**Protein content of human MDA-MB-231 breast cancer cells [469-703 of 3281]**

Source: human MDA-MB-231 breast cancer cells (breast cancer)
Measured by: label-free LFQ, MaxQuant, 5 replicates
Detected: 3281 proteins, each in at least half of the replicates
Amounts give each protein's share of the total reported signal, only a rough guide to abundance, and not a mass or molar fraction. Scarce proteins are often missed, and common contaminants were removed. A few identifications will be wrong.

gene,name,abundance (ppm)
PSMB3,Proteasome subunit beta type-3,360
PPP2R1A,Serine/threonine-protein phosphatase 2A 65 kDa regulatory subunit A alpha isoform,360
FLNC,Filamin-C,360
PSMA4,Proteasome subunit alpha type-4,360
SND1,Staphylococcal nuclease domain-containing protein 1,360
EIF3B,Eukaryotic translation initiation factor 3 subunit B,360
APMAP,Adipocyte plasma membrane-associated protein,360
HPCAL1,Hippocalcin-like protein 1,360
CDK1,Cyclin-dependent kinase 1,360
FAM98B,Protein FAM98B,350
ATP2A2,Sarcoplasmic/endoplasmic reticulum calcium ATPase 2,350
SNRPF,Small nuclear ribonucleoprotein F,350
PSMB6,Proteasome subunit beta type-6,350
ST13/ST13P5,Hsc70-interacting protein,350
CORO1C,Coronin-1C,350
ACAT1,"Acetyl-CoA acetyltransferase, mitochondrial",350
TRIM28,Transcription intermediary factor 1-beta,340
SNAP23,Synaptosomal-associated protein 23,340
MT2A,Metallothionein-2,340
PGD,"6-phosphogluconate dehydrogenase, decarboxylating",340
G3BP1,Ras GTPase-activating protein-binding protein 1,340
JPT1,Jupiter microtubule associated homolog 1,340
SEPTIN11,Septin-11,340
SLC3A2,Amino acid transporter heavy chain SLC3A2,330
FDPS,Farnesyl pyrophosphate synthase,330
PRPF19,Pre-mRNA-processing factor 19,330
TMED10,Transmembrane emp24 domain-containing protein 10,330
CSRP1,Cysteine and glycine-rich protein 1,330
RRBP1,Ribosome-binding protein 1,330
PLS3,Plastin-3,330
VAT1,Synaptic vesicle membrane protein VAT-1 homolog,330
SF3B2,Splicing factor 3B subunit 2,330
EIF3A,Eukaryotic translation initiation factor 3 subunit A,330
MYADM,Myeloid-associated differentiation marker,330
ATL3,Atlastin-3,330
MYOF,Myoferlin,330
SMARCC2,SWI/SNF complex subunit SMARCC2,330
SNRPG/SNRPGP15,Small nuclear ribonucleoprotein G,330
EIF4G1,Eukaryotic translation initiation factor 4 gamma 1,330
MVP,Major vault protein,330
TUFM,"Elongation factor Tu, mitochondrial",330
ARPC2,Actin-related protein 2/3 complex subunit 2,330
FABP5,Fatty acid-binding protein 5,320
HNRNPR,Heterogeneous nuclear ribonucleoprotein R,320
RAB1B/RAB1C,Ras-related protein Rab-1B,320
DDX54,ATP-dependent RNA helicase DDX54,320
HNRNPDL,Heterogeneous nuclear ribonucleoprotein D-like,320
CAST,Calpastatin,320
CYFIP1,Cytoplasmic FMR1-interacting protein 1,320
PSMA1,Proteasome subunit alpha type-1,320
TJP1,Tight junction protein 1,320
GMFB,Glia maturation factor beta,320
ARPC3,Actin-related protein 2/3 complex subunit 3,320
GNB2,Guanine nucleotide-binding protein G(I)/G(S)/G(T) subunit beta-2,320
ESYT1,Extended synaptotagmin-1,320
RAD23B,UV excision repair protein RAD23 homolog B,310
RAC2,Ras-related C3 botulinum toxin substrate 2,310
SRP14,Signal recognition particle 14 kDa protein,310
OLA1,Obg-like ATPase 1,310
SNRPB/SNRPN,Small nuclear ribonucleoprotein-associated proteins B and B',310
UBE2M,NEDD8-conjugating enzyme Ubc12,310
PPIL1,Peptidyl-prolyl cis-trans isomerase-like 1,310
LMAN1,Protein ERGIC-53,310
KHDRBS1,"KH domain-containing, RNA-binding, signal transduction-associated protein 1",310
TUBB6,Tubulin beta-6 chain,310
H1-0,Histone H1.0,310
TMED9,Transmembrane emp24 domain-containing protein 9,310
PRMT1,Protein arginine N-methyltransferase 1,310
EIF3G,Eukaryotic translation initiation factor 3 subunit G,310
U2AF1/U2AF1L4,Splicing factor U2AF 35 kDa subunit,310
PSMD3,26S proteasome non-ATPase regulatory subunit 3,310
RPN1,Dolichyl-diphosphooligosaccharide--protein glycosyltransferase subunit 1,310
PAFAH1B2,Platelet-activating factor acetylhydrolase IB subunit alpha2,310
CNBP,CCHC-type zinc finger nucleic acid binding protein,310
PSMB7,Proteasome subunit beta type-7,310
ANXA11,Annexin A11,310
RBBP4,Histone-binding protein RBBP4,310
CPOX,"Oxygen-dependent coproporphyrinogen-III oxidase, mitochondrial",310
EIF4A3,Eukaryotic initiation factor 4A-III,310
SNRPC,U1 small nuclear ribonucleoprotein C,300
FKBP3,Peptidyl-prolyl cis-trans isomerase FKBP3,300
PSMD11,26S proteasome non-ATPase regulatory subunit 11,300
EIF3D,Eukaryotic translation initiation factor 3 subunit D,300
FKBP4,Peptidyl-prolyl cis-trans isomerase FKBP4,300
PAFAH1B3,Platelet-activating factor acetylhydrolase IB subunit alpha1,300
PSMA2,Proteasome subunit alpha type-2,300
RUVBL2,RuvB-like 2,300
FAM3C,Protein FAM3C,300
EIF3F,Eukaryotic translation initiation factor 3 subunit F,300
TIMP3,Metalloproteinase inhibitor 3,300
ATXN2L,Ataxin-2-like protein,300
PYGB,"Glycogen phosphorylase, brain form",300
CBR3,Carbonyl reductase [NADPH] 3,300
ADH5,Alcohol dehydrogenase class-3,300
FASN,Fatty acid synthase,300
PDCD5,Programmed cell death protein 5,290
MAGOHB,Protein mago nashi homolog 2,290
CNN2,Calponin-2,290
HPRT1,Hypoxanthine-guanine phosphoribosyltransferase,290
LMNB2,Lamin-B2,290
MRPL39,Large ribosomal subunit protein mL39,290
HNRPA3,Heterogeneous nuclear ribonucleoprotein A3,290
ADGRE5,Adhesion G protein-coupled receptor E5,290
STRAP,Serine-threonine kinase receptor-associated protein,280
HMGB3,High mobility group protein B3,280
VARS1,Valine--tRNA ligase,280
MTHFD1,"C-1-tetrahydrofolate synthase, cytoplasmic",280
TBC1D2,TBC1 domain family member 2A,280
ACLY,ATP-citrate synthase,280
GARS1,Glycine--tRNA ligase,280
S100A16,Protein S100-A16,280
S100A13,Protein S100-A13,280
SSR4,Translocon-associated protein subunit delta,280
LGALS3,Galectin-3,280
CORO1B,Coronin-1B,280
TMA7/TMA7B,Translation machinery-associated protein 7,280
SEPTIN7,Septin-7,280
ATP5PO,"ATP synthase peripheral stalk subunit OSCP, mitochondrial",280
CYB5R3,NADH-cytochrome b5 reductase 3,280
EIF3H,Eukaryotic translation initiation factor 3 subunit H,280
ENO2,Gamma-enolase,280
WDR5,WD repeat-containing protein 5,280
PAK2,Serine/threonine-protein kinase PAK 2,280
BTF3,Transcription factor BTF3,280
DDOST,Dolichyl-diphosphooligosaccharide--protein glycosyltransferase 48 kDa subunit,280
SNRPA,U1 small nuclear ribonucleoprotein A,280
PSMC6,26S proteasome regulatory subunit 10B,280
CYCS,Cytochrome c,280
SLC16A3,Monocarboxylate transporter 4,270
SKP1,S-phase kinase-associated protein 1,270
RAB7A,Ras-related protein Rab-7a,270
MYO1C,Unconventional myosin-Ic,270
PSMD13,26S proteasome non-ATPase regulatory subunit 13,270
AKR1C3,Aldo-keto reductase family 1 member C3,270
EIF3C/EIF3CL,Eukaryotic translation initiation factor 3 subunit C,270
PDHA1,"Pyruvate dehydrogenase E1 component subunit alpha, somatic form, mitochondrial",270
BASP1,Brain acid soluble protein 1,270
PCMT1,Protein-L-isoaspartate(D-aspartate) O-methyltransferase,270
AK1,Adenylate kinase isoenzyme 1,270
SNRPD1,Small nuclear ribonucleoprotein Sm D1,270
PSMC2,26S proteasome regulatory subunit 7,270
IMMT,MICOS complex subunit MIC60,270
RARS1,"Arginine--tRNA ligase, cytoplasmic",270
RBM12,RNA-binding protein 12,270
DNAJA1,DnaJ homolog subfamily A member 1,270
GBP1,Guanylate-binding protein 1,270
COPA,Coatomer subunit alpha,260
DLD,"Dihydrolipoyl dehydrogenase, mitochondrial",260
NPEPPS,Puromycin-sensitive aminopeptidase,260
EIF3M,Eukaryotic translation initiation factor 3 subunit M,260
LRPPRC,"Leucine-rich PPR motif-containing protein, mitochondrial",260
RBM8A,RNA-binding protein 8A,260
IPO7,Importin-7,260
EIF3E,Eukaryotic translation initiation factor 3 subunit E,260
DCUN1D5,DCN1-like protein 5,260
CPNE1,Copine-1,260
HYOU1,Hypoxia up-regulated protein 1,260
SEC22B,Vesicle-trafficking protein SEC22b,260
VAPA,Vesicle-associated membrane protein-associated protein A,260
SCAMP3,Secretory carrier-associated membrane protein 3,260
LTA4H,Leukotriene A-4 hydrolase,260
OAT,"Ornithine aminotransferase, mitochondrial",260
REEP5,Receptor expression-enhancing protein 5,260
CFL2,Cofilin-2,260
EPRS1,Bifunctional glutamate/proline--tRNA ligase,260
DYNLL2,"Dynein light chain 2, cytoplasmic",260
COPB2,Coatomer subunit beta',250
LUC7L2,Putative RNA-binding protein Luc7-like 2,250
GOT1,"Aspartate aminotransferase, cytoplasmic",250
TBCB,Tubulin-folding cofactor B,250
SRI,Sorcin,250
FKBP2,Peptidyl-prolyl cis-trans isomerase FKBP2,250
CHMP4B,Charged multivesicular body protein 4b,250
PTMS,Parathymosin,250
NASP,Nuclear autoantigenic sperm protein,250
GNAI2,Guanine nucleotide-binding protein G(i) subunit alpha-2,250
MTPN,Myotrophin,250
APEX1,DNA repair nuclease/redox regulator APEX1,250
DDX6,Probable ATP-dependent RNA helicase DDX6,250
SDHA,"Succinate dehydrogenase [ubiquinone] flavoprotein subunit, mitochondrial",250
CSTB,Cystatin-B,250
PSMC3,26S proteasome regulatory subunit 6A,250
ELOC,Elongin-C,250
PSMB4,Proteasome subunit beta type-4,250
NUDT5,ADP-sugar pyrophosphatase,250
MRPL12,Large ribosomal subunit protein bL12m,250
DHX15,ATP-dependent RNA helicase DHX15,250
ANXA4,Annexin A4,250
GART,Trifunctional purine biosynthetic protein adenosine-3,250
SRSF9,Serine/arginine-rich splicing factor 9,240
RBBP7,Histone-binding protein RBBP7,240
ANP32E,Acidic leucine-rich nuclear phosphoprotein 32 family member E,240
CYB5B,Cytochrome b5 type B,240
COX6C,Cytochrome c oxidase subunit 6C,240
DAD1,Dolichyl-diphosphooligosaccharide--protein glycosyltransferase subunit DAD1,240
PGLS,6-phosphogluconolactonase,240
PFKL,"ATP-dependent 6-phosphofructokinase, liver type",240
PDLIM7,PDZ and LIM domain protein 7,240
GBE1,"1,4-alpha-glucan-branching enzyme",240
ATP5F1C,"ATP synthase F(1) complex subunit gamma, mitochondrial",240
HADHA,"Trifunctional enzyme subunit alpha, mitochondrial",240
TMX1,Thioredoxin-related transmembrane protein 1,240
GDI1,Rab GDP dissociation inhibitor alpha,240
ISG15,Ubiquitin-like protein ISG15,240
CAPRIN1,Caprin-1,240
MYDGF,Myeloid-derived growth factor,240
SEC61B,Protein transport protein Sec61 subunit beta,240
MCM2,DNA replication licensing factor MCM2,240
DLST,"Dihydrolipoyllysine-residue succinyltransferase component of 2-oxoglutarate dehydrogenase complex, mitochondrial",240
CAND1,Cullin-associated NEDD8-dissociated protein 1,240
SHMT2,"Serine hydroxymethyltransferase, mitochondrial",240
TES,Testin,230
ATP1B1,Sodium/potassium-transporting ATPase subunit beta-1,230
PPME1,Protein phosphatase methylesterase 1,230
DNAJB1,DnaJ homolog subfamily B member 1,230
NARS1,"Asparagine--tRNA ligase, cytoplasmic",230
PGRMC2,Membrane-associated progesterone receptor component 2,230
CIP2A,Protein CIP2A,230
AP2B1,AP-2 complex subunit beta,230
RAB2A,Ras-related protein Rab-2A,230
NT5E,5'-nucleotidase,230
SARS1,"Serine--tRNA ligase, cytoplasmic",230
EIF4B,Eukaryotic translation initiation factor 4B,230
SSR1,Translocon-associated protein subunit alpha,230
DBI,Acyl-CoA-binding protein,230
PACSIN2,Protein kinase C and casein kinase substrate in neurons protein 2,230
PSMD1,26S proteasome non-ATPase regulatory subunit 1,230
ATP5F1D,"ATP synthase F(1) complex subunit delta, mitochondrial",230
RUVBL1,RuvB-like 1,230
GSS,Glutathione synthetase,230
EHBP1L1,EH domain-binding protein 1-like protein 1,230
PFDN2,Prefoldin subunit 2,230
DDB1,DNA damage-binding protein 1,230
USP14,Ubiquitin carboxyl-terminal hydrolase 14,230
KTN1,Kinectin,230